**Plasmodium falciparum PF3D7_0810800 (Hydroxymethyldihydropterin pyrophosphokinase-dihydropteroate synthase)**

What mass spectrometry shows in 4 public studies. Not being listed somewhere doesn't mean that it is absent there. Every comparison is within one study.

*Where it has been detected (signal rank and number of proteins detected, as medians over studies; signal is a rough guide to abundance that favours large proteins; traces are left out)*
cultured cells	no. 200 of 3800 (2 studies, 180 to 210)
asexual blood stage (Plasmodium falciparum with Homo sapiens)	no. 920 of 5900 (1 study)
cultured cells (Plasmodium falciparum with Homo sapiens)	no. 1000 of 2500 (1 study)
gametocytes	no. 1600 of 4300 (1 study)